Title: Extended synaptotagmin 2 (ESYT2), Chlorocebus sabaeus

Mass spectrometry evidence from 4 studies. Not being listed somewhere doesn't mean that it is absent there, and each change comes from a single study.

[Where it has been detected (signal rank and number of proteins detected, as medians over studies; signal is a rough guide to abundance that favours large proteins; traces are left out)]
- Vero E6 cells (Chlorocebus sabaeus with Severe acute respiratory syndrome coronavirus 2) — rank 1200 of 4400 (3 studies, 920 to 1400)
- Vero E6 cells — rank 1600 of 5100 (2 studies, 1200 to 1900)
- COS-7 cells — rank 2600 of 7900 (1 study)